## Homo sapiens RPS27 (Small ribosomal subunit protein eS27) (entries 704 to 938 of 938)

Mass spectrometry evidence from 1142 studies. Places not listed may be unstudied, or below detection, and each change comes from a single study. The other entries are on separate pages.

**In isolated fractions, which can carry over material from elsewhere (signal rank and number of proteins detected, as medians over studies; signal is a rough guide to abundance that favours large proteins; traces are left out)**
AMO-1 cells, cell surface	#140 of 2600 (3 studies, 130 to 360)
T128 cells, cell surface	#150 of 2800 (1 study)
T47D cells, mitochondria	#130 of 2100 (1 study)
AC16 cells, extracellular vesicles	#130 of 2000 (1 study)
SH-SY5Y cells, plasma membrane	#200 of 4600 (1 study)
SH-SY5Y cells, cell surface	#140 of 2300 (1 study)
L363 cells, cell surface	#170 of 3000 (1 study)
iPSC-derived cardiac fibroblast matrix, decellularized extracellular matrix	#240 of 5700 (1 study)
umbilical vein endothelial cells, mitochondria (Homo sapiens with Acinetobacter baumannii)	#170 of 2600 (1 study)
MDA-MB-231 cells, mitochondria	#150 of 2100 (1 study)
NLF cells, plasma membrane	#220 of 4300 (1 study)
BLaER1 cells, chromatin	#240 of 4800 (1 study)
UM-UC-3 cells, extracellular matrix	#87 of 650 (1 study)
T24 cells, extracellular matrix	#110 of 880 (1 study)
melanoma cells, 40S ribosomal subunits	#87 of 460 (1 study)
SEM cells, cell surface	#210 of 2400 (1 study)
induced pluripotent stem cells, mitochondria-enriched membranes	#260 of 3300 (1 study)
RPMI 8226 cells, cell surface	#240 of 2900 (2 studies, 160 to 320)
AGS cells, extracellular vesicles (Homo sapiens with Helicobacter pylori)	#180 of 1600 (1 study)
IMR-5 cells, plasma membrane	#300 of 4500 (1 study)
MCF-12F cells, mitochondria	#210 of 2100 (1 study)
Jurkat cells, extracellular vesicles	#290 of 3600 (1 study)
SK-N-BE(2)-C cells, plasma membrane	#350 of 4900 (1 study)
A549 cells, early endosomes (Homo sapiens with Influenza A virus)	#430 of 7400 (1 study)
HEK293F cells, nucleus	#360 of 5100 (1 study)
BV-173 cells, cell surface	#260 of 2500 (1 study)
16HBE14o- cells, microvesicles	#320 of 3800 (1 study)
AGS cells, extracellular vesicles	#200 of 1400 (1 study)
HEK293T cells, extracellular vesicles	#240 of 2100 (3 studies, 220 to 980)
U2OS cells, microtubule-enriched residue	#280 of 2800 (1 study)
engineered vascular tissue, soluble extract	#490 of 8100 (1 study)
HPDE6-C7 cells, cell-derived extracellular matrix	#130 of 570 (1 study)
NCCIT cells, membranes	#330 of 3400 (1 study)
K562 cells, extracellular vesicles	#240 of 1700 (2 studies, 200 to 280)
SK-N-AS cells, plasma membrane	#390 of 4400 (1 study)
TOM-1 cells, cell surface	#290 of 2300 (1 study)
rhabdomyosarcoma cells, membranes	#410 of 4500 (1 study)
NBL-S cells, plasma membrane	#420 of 4800 (1 study)
HEK293 cells, nucleoplasm	#370 of 3700 (2 studies, 250 to 490)
HEK293T cells, microsomes	#490 of 6400 (1 study)
NCI-H358 tumoroids, extracellular matrix extract	#320 of 2500 (1 study)
SHEP21N cells, membranes	#360 of 3200 (1 study)
HEK293 cells, extracellular vesicles	#180 of 770 (1 study)
MIA PaCa-2 cells, cell surface	#240 of 1300 (1 study)
kidney organoids, extracellular matrix	#400 of 3500 (1 study)
glioblastoma cells, mitochondria-associated membranes	#580 of 7500 (1 study)
fetal cortex cerebroids, soluble ECM fraction	#360 of 2800 (1 study)
HCT116 cells, nucleoli	#220 of 970 (1 study)
NB-EBC1 cells, plasma membrane	#500 of 5000 (1 study)
LoVo cells, extracellular vesicles	#330 of 2000 (1 study)
MDA-MB-231 cells, extracellular vesicles	#310 of 1800 (1 study)
iPSC-derived astrocytes, extracellular vesicles (Homo sapiens with JC polyomavirus)	#450 of 3600 (1 study)
neuroblastoma xenograft, plasma membrane	#500 of 4300 (1 study)
MRC-5 cells, membranes	#400 of 2800 (1 study)
brain microvascular endothelial cells, extracellular vesicles	#300 of 1500 (1 study)
SUP-B15 cells, cell surface	#380 of 2300 (1 study)
fibroblasts, mitochondria-enriched membranes	#440 of 3100 (1 study)
HEK293 cells, cytosol	#460 of 3500 (1 study)
U937 cells, culture medium	#370 of 2100 (1 study)
liver, RIPA-insoluble fraction	#320 of 1600 (1 study)
brain white matter, myelin	#550 of 4600 (1 study)
MOLM-13 cells, mitochondria	#380 of 2100 (1 study)
KE-37 cells, centrosomes	#450 of 3000 (1 study)
HCT116 cells, nucleus	#490 of 3500 (1 study)
HCT116 cells, extracellular vesicles	#360 of 1800 (1 study)
HT-29 cells, extracellular vesicles	#430 of 2300 (1 study)
myoblasts, membranes	#490 of 3000 (1 study)
HEK293T cells, REEP5-positive ER membrane vesicles	#550 of 3700 (1 study)
C91/PL cells, virions (Homo sapiens with Human T-lymphotropic virus 1)	#420 of 2100 (1 study)
HEK293T cells, mitochondria	#480 of 2800 (1 study)
induced pluripotent stem cells, culture medium	#370 of 1600 (1 study)
A549 cells, late endosomes (Homo sapiens with Influenza A virus)	#810 of 7200 (1 study)
virions (Human betaherpesvirus 5 with Homo sapiens)	#410 of 1800 (1 study)
BEAS-2B cells, nucleus	#570 of 3600 (1 study)
kidney organoids, cellular fraction	#620 of 4100 (1 study)
THP-1 cells, culture medium	#430 of 2000 (1 study)
pancreatic stellate cells, cell surface	#420 of 1800 (1 study)
PANC-1 cells, cell surface	#380 of 1400 (1 study)
HAP1 cells, mitochondria	#520 of 2700 (1 study)
MIA PaCa-2 cells, membranes	#480 of 2300 (1 study)
umbilical vein endothelial cells, mitochondria	#560 of 2900 (1 study)
HEK293 cells, mitochondria	#750 of 5200 (4 studies, 550 to 1200)
pancreatic cancer cell lines, cell surface	#650 of 3600 (1 study)
SH-SY5Y cells, extracellular neuromelanin-like granules	#490 of 1900 (1 study)
SK-BR-3 cells, membranes	#570 of 2500 (1 study)
iPSC-derived astrocytes, extracellular vesicles	#700 of 3600 (1 study)
Expi293F cells, extracellular vesicles	#630 of 2900 (1 study)
SW480 cells, culture medium	#720 of 3700 (2 studies, 650 to 800)
pancreatic stellate cells, culture medium	#550 of 2100 (1 study)
liver, RIPA-soluble fraction	#590 of 2200 (1 study)
KG-1a cells, SMA-resistant membranes	#650 of 2700 (1 study)
NCI-H358 cells in decellularized lung scaffold, extracellular matrix extract (Homo sapiens with Rattus norvegicus)	#700 of 3000 (1 study)
KBM-7 cells, chromatin	#750 of 3200 (1 study)
HEK293T cells, FUS droplets	#680 of 2400 (1 study)
HCT116 cells, cytoplasm	#800 of 3200 (1 study)
PNT2 cells, membranes	#860 of 3000 (1 study)
iPSC-derived motor neurons, synaptosomes	#930 of 3300 (1 study)
U2OS cells, mitochondria-enriched membranes	#1000 of 3900 (1 study)
fibroblasts, organelles (Homo sapiens with Murine respirovirus)	#1400 of 6700 (1 study)
naive pluripotent stem cells, chromatin	#1300 of 5600 (1 study)
fibroblasts, organelles	#1500 of 6700 (1 study)
HEK293 cells, soluble fraction	#1200 of 4300 (1 study)

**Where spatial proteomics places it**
ribosome	Flp-In 293 cells, U2OS cells, SGBS adipocytes, THP-1 cells, iNeurons, CFBE41o- cells

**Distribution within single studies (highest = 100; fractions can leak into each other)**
REH cells cell surface 100, KOPN-8 cells cell surface 98, EBV B lymphoblastoid cells cell surface 89, BEL-1 cells cell surface 66, down to SUP-B15 cells cell surface 20
HCC1937 cells 100, T47D cells 92, BT-20 cells 25, MCF7 cells 23, down to MDA-MB-415 cells 16
SKM-1 cells 100, HEL92.1.7 cells 94, SD-1 cells 92, MM6 cells 88, down to MV4-11 cells 46
SK-BR-3 cells membranes 100, PNT2 cells membranes 69, Caco-2 cells membranes 37
pancreatic stellate cells 100, PANC-1 cells 42, PANC-1 and stellate cell co-culture 41
bone marrow reticulocytes 100, reticulocytes 69
fractions of HEK293T cells: microsomes 100, REEP5-positive ER membrane vesicles 77, whole 56

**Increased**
primary B cells isolated from human peripheral blood and cultured | EBV infection (2 days) vs uninfected | 1.5-fold (n=3)
primary B cells isolated from human peripheral blood and cultured | EBV infection (4 days) vs uninfected | 1.6-fold (n=3)
primary B cells isolated from human peripheral blood and cultured | EBV infection (7 days) vs uninfected | 1.4-fold (n=3)
surgically resected breast tissue from patients with triple-negative breast cancer | triple-negative breast tumor vs matched adjacent non-tumor tissue | 2.1-fold (n=9)
extracellular vesicles isolated from the interstitium of human colon tissue | colon tumour vs non-tumour mucosa | 2.7-fold (n=10)
laser-microdissected epithelial cells from human fallopian tube lesions and high-grade serous carcinoma | STIL vs FOXJ1-negative epithelium | 1.9-fold (n=8)
laser-microdissected epithelial cells from human fallopian tube lesions and high-grade serous carcinoma | invasive carcinoma vs FOXJ1-negative epithelium | 1.6-fold (n=6)
patient-derived GNS166 glioma stem cells cultured as adherent neural stem cell cultures | 5 µM FRB44 vs untreated | 1.8-fold (n=4)
small extracellular vesicles from the supernatant of human iPSC-derived astrocytes | JC polyomavirus infection (day 14) vs mock infection | 1.8-fold (n=4)
small extracellular vesicles from the supernatant of human iPSC-derived astrocytes | JC polyomavirus infection (day 21) vs mock infection | 1.7-fold (n=4)
small extracellular vesicles from the supernatant of human iPSC-derived astrocytes | JC polyomavirus infection (day 28) vs mock infection | 2-fold (n=4)
human Ff-I01 iPSCs differentiated into hepatocyte-like cells in 2D culture | day 7 of differentiation vs day 0 iPSCs | 1.7-fold (n=3)
human Ff-I01 iPSCs differentiated into hepatocyte-like cells in 2D culture | day 9 of differentiation vs day 0 iPSCs | 2.1-fold (n=3)
human Ff-I01 iPSCs differentiated into hepatocyte-like cells in 2D culture | day 11 of differentiation vs day 0 iPSCs | 1.7-fold (n=3)
human K029A melanoma cells | chronic BRAF-inhibitor resistant vs parental, both DMSO-treated | 1.3-fold (n=3)
human K562 chronic myeloid leukemia cells and their imatinib-resistant derivative ImR | imatinib-resistant ImR vs parental K562, both drug-free | 1.3-fold (n=4)
human LM3 hepatocellular carcinoma cells | MALAT1 knockdown vs negative control | 1.7-fold (n=3)
laser-microdissected cells from FFPE lymph node tissue of a patient with composite lymphoma | classical Hodgkin lymphoma cells vs germinal centre B cells | 2.4-fold (n=4, technical repeats)
laser-microdissected cells from FFPE lymph node tissue of a patient with composite lymphoma | classical Hodgkin lymphoma cells vs small lymphocytic lymphoma cells | 2.6-fold (n=4, technical repeats)
IL-2 expanded human MAIT cells isolated from blood and cultured | stimulation (anti-CD3/CD28, IL-12, IL-18, 18 h) vs IL-2 only | 1.9-fold (n=4)
WHO grade I meningioma tumour tissue from patients | formalin-fixed paraffin-embedded vs fresh frozen preservation | 3.1-fold (n=8)
primary human myotubes differentiated in culture from skeletal muscle myoblasts in serum-free medium | IGF1 supplementation vs none, day 3 of differentiation | 2.3-fold (n=4)
primary human myotubes differentiated in culture from skeletal muscle myoblasts in serum-free medium | IGF1 supplementation vs none, day 9 of differentiation | 2-fold (n=4)
human induced pluripotent stem cell-derived retinal pigment epithelium monolayers | 12 h after enzymatic dissociation vs undissociated monolayer | 1.4-fold (n=3)
human induced pluripotent stem cell-derived retinal pigment epithelium monolayers | 48 h after enzymatic dissociation vs undissociated monolayer | 1.4-fold (n=3)
post-mortem middle temporal lobe grey matter from human donors | early-onset Alzheimer's disease vs age-matched cognitively unimpaired younger controls | 1.5-fold (n=11)
human thymus tissue | type B3 thymoma vs type A thymoma | 1.8-fold (n=5)
human WI-38 fibroblasts made senescent by etoposide treatment | RAD23B siRNA vs non-targeting control siRNA, in etoposide-induced senescent cells | 1.4-fold (n=4)

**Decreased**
human 1BR3-hTERT immortalized fibroblasts | 6 Gy irradiation (48 h) vs untreated, in PBRM1 knockout cells | 1.5-fold (n=2)
chromatin fraction of human BLaER1 cells | 24 h after induction vs uninduced, both DMSO vehicle | 1.5-fold (n=3)
brain organoids derived from human induced pluripotent stem cells | prototypic OROV BeAn infection vs mock | 2.4-fold (n=3)
brain organoids derived from human induced pluripotent stem cells | novel reassortant OROV infection vs mock | 2-fold (n=3)
chronically stimulated human primary CD8+ T cells expanded in culture | TWS119 (7 µmol/L) vs DMSO | 2.7-fold (n=3)
human cerebral organoids derived from stem cells | day 25 vs day 0 of differentiation | 1.5-fold (n=4)
human cerebral organoids derived from stem cells | day 43 vs day 0 of differentiation | 1.5-fold (n=4)
human cerebral organoids derived from stem cells | day 70 vs day 0 of differentiation | 1.7-fold (n=4)
human cerebral organoids derived from stem cells | day 120 vs day 0 of differentiation | 1.8-fold (n=4)
10-week cortical organoids differentiated from human induced pluripotent stem cells vs human induced pluripotent stem cells (UCLiOO017-A-1 line) | cortical organoids (IDMA medium) vs undifferentiated iPSCs | 4.3-fold (n=3)
10-week cortical organoids differentiated from human induced pluripotent stem cells vs human induced pluripotent stem cells (UCLiOO017-A-1 line) | cortical organoids (BrainPhys medium) vs undifferentiated iPSCs | 5-fold (n=3)
cultured human cells | FBL knockdown vs scrambled control, 96 h | 1.5-fold (n=3)
cultured human cells | STM METTL3 inhibitor vs DMSO | 1.4-fold (n=4)
human neural stem cells differentiated in culture for 14 days vs human neural stem cells in culture | 14 days of differentiation (PBS) vs undifferentiated | 2-fold (n=3)
human neocortex-derived neuroepithelial stem cell cultures | 30 days of differentiation vs undifferentiated stem cells | 1.8-fold (n=3)
human neocortex-derived neuroepithelial stem cell cultures | 60 days of differentiation vs undifferentiated stem cells | 3.6-fold (n=3)
human neocortex-derived neuroepithelial stem cell cultures | 90 days of differentiation vs undifferentiated stem cells | 2.5-fold (n=3)
human neocortex-derived neuroepithelial stem cell cultures | 120 days of differentiation vs undifferentiated stem cells | 2.4-fold (n=2)
embryoid bodies differentiated from human hi12 iPSCs vs human hi12 induced pluripotent stem cells | embryoid bodies vs iPSCs | 1.3-fold (n=3)
microdissected parenchymal regions of pancreas from pancreatic ductal adenocarcinoma patients | neoplastic parenchyma vs histologically healthy acinar parenchyma | 2-fold (n=9)
crude chromatin fraction of human HEK293 cells | heat shock vs control | 2.1-fold (n=3)
human HEK293T cells | chronic heat stress 39 °C for 4 days vs 37 °C, wild type | 1.6-fold (n=3)
human HEK293T cells | chronic heat stress 39 °C for 4 days vs 37 °C, Hsp90α knockout | 1.7-fold (n=3)
human hematopoietic stem cells cultured ex vivo | day 11 vs day 7 of culture | 1.5-fold (n=4)
differentiated human HepaRG hepatocyte-like cells | high-dose deoxynivalenol vs DMSO vehicle | 1.6-fold (n=4)
polysomes isolated from human Huh7 cells | poliovirus (3 h) vs mock | 5.1-fold (n=3)
polysomes isolated from human Huh7 cells | poliovirus (4 h) vs mock | 3-fold (n=3)
human imBMEP-A immortalized bone marrow erythroid progenitor cells | day 7 vs day 0 of differentiation | 1.7-fold (n=8)
NP-40-soluble fraction of human IMR90 lung fibroblasts | replicative senescent vs proliferative, both ATP-supplemented | 1.5-fold (n=4)
induced hepatocytes differentiated from human iPSCs in culture vs human induced pluripotent stem cells | induced hepatocytes vs iPSCs, both control | 2-fold (n=5)
human hiPSC-derived Ngn2-induced neurons vs human hiPSCs | Ngn2-induced neurons (18 days) vs hiPSCs | 2.4-fold (n=2)
human iPSC-derived NGN2-induced glial-free excitatory neurons (igNeurons) differentiated from iPSCs | 9 days of differentiation vs undifferentiated iPSCs | 4.9-fold (n=3)
human iPSC-derived NGN2-induced glial-free excitatory neurons (igNeurons) differentiated from iPSCs | day 40 neurons vs undifferentiated iPSCs | 3.2-fold (n=3)
human induced pluripotent stem cells differentiated into keratinocytes in culture | day 17 of differentiation vs day 0 | 1.8-fold (n=5)
human KOLF2.1J iPSCs differentiated into neurons in culture | day 3 of neuronal differentiation vs undifferentiated iPSCs | 1.9-fold (n=5)
human KOLF2.1J iPSCs differentiated into neurons in culture | day 7 of neuronal differentiation vs undifferentiated iPSCs | 1.6-fold (n=5)
human KOLF2.1J iPSCs differentiated into neurons in culture | day 10 of neuronal differentiation vs undifferentiated iPSCs | 1.6-fold (n=5)
human KOLF2.1J iPSCs differentiated into neurons in culture | day 21 of neuronal differentiation vs undifferentiated iPSCs | 2.6-fold (n=5)
human KOLF2.1J iPSCs differentiated into neurons in culture | day 28 of neuronal differentiation vs undifferentiated iPSCs | 1.6-fold (n=5)
human K562 cells with SNORD127 gene inactivated | PMA vs untreated, in SNORD127-inactivated cells | 1.7-fold (n=3)
left ventricular myocardial tissue of human adults | aortic valve stenosis vs mitral valve regurgitation | 1.6-fold (n=17)
human LUHMES cells differentiated towards neurons in culture | day 15 of differentiation vs day 0, wild type | 2.4-fold (n=3)
human MDA-MB-231 breast cancer cells | palbociclib (7 days) vs DMSO, in serum-containing medium | 1.6-fold (n=2)
3D neural stem cell spheroids derived from human SBAD2 iPSCs by neural induction vs human SBAD2 induced pluripotent stem cells | day 21 neural stem cells vs day 0 iPSCs | 1.6-fold (n=5)
formalin-fixed paraffin-embedded pancreas tissue from people | acinar cell carcinoma vs normal | 1.9-fold (n=9)
formalin-fixed paraffin-embedded pancreas tissue from people | pancreatoblastoma vs normal | 1.6-fold (n=9)
formalin-fixed paraffin-embedded pancreas tissue from people | pancreatic ductal adenocarcinoma vs normal | 3.4-fold (n=9)
human PaTu-8902 pancreatic cancer cells | 5 uM brequinar (24 h) vs DMSO | 1.4-fold (n=3)
human PaTu-8902 pancreatic cancer cells | 500 nM brequinar (7 days) vs DMSO | 1.5-fold (n=3)
human PaTu-8902 pancreatic cancer cells | 5 uM brequinar (7 days) vs DMSO | 2.2-fold (n=3)
human PaTu-8988T pancreatic cancer cells | 5 uM brequinar (24 h) vs DMSO | 1.4-fold (n=3)
human ReNcell neural stem cells differentiated into neurons | day 3 vs day 0 of neuronal induction, 2D culture | 1.3-fold (n=2)
human ReNcell neural stem cells differentiated into neurons | day 8 vs day 0 of neuronal induction, 2D culture | 1.6-fold (n=2)
human ReNcell neural stem cells differentiated into neurons | day 18 vs day 0 of neuronal induction, 2D culture | 1.6-fold (n=2)
human RPE1 cells arrested in G1 with palbociclib | palbociclib 6 days vs 2 days | 1.4-fold (n=3)
human SEM B-cell acute lymphoblastic leukemia cells carrying an auxin-inducible degron on CTCF | CTCF degradation by IAA (24 h) vs untreated | 1.4-fold (n=3)
human SEM B-cell acute lymphoblastic leukemia cells carrying an auxin-inducible degron on CTCF | CTCF degradation by IAA (48 h) vs untreated | 1.6-fold (n=3)
human SH-SY5Y neuroblastoma cells | FT671 vs DMSO, undifferentiated | 1.6-fold (n=3)
human SH-SY5Y neuroblastoma cells | differentiation for 10 days vs undifferentiated, wild type | 1.8-fold (n=3)
formalin-fixed paraffin-embedded soft tissue sarcoma tumours from patients | synovial sarcoma vs undifferentiated pleomorphic sarcoma | 1.8-fold (n=8)
sonicate fluid from arthroplasty components removed at revision surgery from people | periprosthetic joint infection vs non-infectious arthroplasty failure | 2.2-fold (n=24)
patient-derived SU-DIPGXIII diffuse midline glioma cells | FB23-2 (8 µM, 24 h) vs DMSO | 1.6-fold (n=3)
human U937 promonocytic cells | DON vs untreated | 1.3-fold (n=3)
human U937 promonocytic cells | DON plus prostratin vs untreated | 1.4-fold (n=3)

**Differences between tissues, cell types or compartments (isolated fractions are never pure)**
Homo sapiens A549 cells | late vs early endosomes, infected without amphotericin B | 1.8-fold lower (n=3)
Homo sapiens CD4+ T cells | nucleus vs cytosol, resting cells | 2.7-fold lower (n=3)
Homo sapiens CD4+ T cells | membrane/organelle fraction vs cytosol, resting cells | 2.5-fold lower (n=3)
Homo sapiens cultured cells | nucleus vs cytoplasm in mock-infected cells | 2.7-fold higher (n=4)
Homo sapiens | cultured fibroblasts vs cultured keratinocytes | 3.2-fold higher (n=5)
conditioned medium of human DiFi colorectal cancer cells | supermeres vs extracellular vesicle pellet, 2D culture | 3.9-fold lower (n=3)
conditioned medium of human DiFi colorectal cancer cells | supermeres vs extracellular vesicle pellet, 3D culture | quantified only in EV pellet 3D (n=3)
Homo sapiens | immortalized HCMEC/D3 cells vs primary HBMVEC | 1.6-fold higher (n=3)
Homo sapiens HEK293F cells | nuclear fraction vs cytoplasmic fraction | 1.9-fold lower (n=4)
human HEK293T cells expressing cleavable epitope-tagged REEP5 | microsomes vs cell lysate | 1.7-fold higher (n=3)
human HEK293T cells expressing cleavable epitope-tagged SEC61b | microsomes vs cell lysate | 1.9-fold higher (n=3)
Homo sapiens | HepG2 cells vs PH5CH hepatocytes | 1.5-fold lower (n=3)
Homo sapiens | ductal organoids vs exocrine tissue | 3.7-fold lower (n=2)
Homo sapiens | PC3 vs 22RV1 cells, both vehicle controls in full medium | 1.7-fold higher (n=2)
human SW480 colorectal cancer cells | small extracellular vesicles vs cell lysate | 6.9-fold lower (n=3)
human SW480 colorectal cancer cells | large extracellular vesicles vs cell lysate | 5.2-fold lower (n=3)
human SW620 colorectal cancer cells | large extracellular vesicles vs cell lysate | 6.6-fold lower (n=3)
Homo sapiens | fibroblast-like synoviocytes vs mesenchymal stromal cells | 1.7-fold lower (n=5)
Homo sapiens | whole adipose tissue vs stromal vascular fraction | 1.5-fold lower (n=7)

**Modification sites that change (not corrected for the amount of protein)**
S11 phosphorylation (P42677): human NCI-H358 lung cancer cells | MRTX1257 (72 h) vs DMSO | 1.5-fold lower (n=4)
S11 phosphorylation (P42677): human Jurkat T cells | activation for 6 h vs unstimulated | 2.1-fold lower (n=3)
S11 phosphorylation (P42677): human OVCAR5 ovarian cancer cells | cisplatin for 24 h vs untreated, V5 control cells | 2.3-fold lower (n=4)
S11 phosphorylation (P42677): human OVCAR5 ovarian cancer cells | cisplatin for 24 h vs untreated, V5-CT45 cells | 4.9-fold lower (n=4)
S11 phosphorylation (P42677): human retinal pigment epithelial cells | okadaic acid vs untreated | 1.3-fold lower (n=3)
S11 phosphorylation (P42677): human RPE1 epithelial cells | DYRK1B-SFB overexpression (doxycycline, 36 h) vs DYRK1B control line | 1.5-fold lower (n=2)
S11 phosphorylation (P42677): human RPE-1 retinal pigment epithelial cells | DYRK1A(WT)-SFB overexpression vs parental | 1.3-fold lower (n=4)
S11 phosphorylation (P42677): differentiated human SGBS adipocytes at day 12 | 2 µM rosiglitazone vs solvent control | 2.1-fold lower (n=4)
S11 phosphorylation (P42677): human pluripotent stem cells differentiating into cerebral organoids | 8 days vs 0 min of differentiation | 1.4-fold lower (n=4)
S11 phosphorylation (P42677): human SW837 colorectal cancer cells | MRTX1257 (72 h) vs DMSO | 1.6-fold lower (n=4)
S78 phosphorylation (P42677): human Jurkat T cells | activation for 18 h vs unstimulated | 1.6-fold lower (n=3)
S78 phosphorylation (P42677): human OVCAR5 ovarian cancer cells | cisplatin for 24 h vs untreated, V5 control cells | 3.8-fold lower (n=4)
S78 phosphorylation (P42677): human OVCAR5 ovarian cancer cells | cisplatin for 24 h vs untreated, V5-CT45 cells | 5.2-fold lower (n=4)
S78 phosphorylation (P42677): human RPE-1 retinal pigment epithelial cells | DYRK1A(WT)-SFB overexpression vs parental | 1.5-fold lower (n=4)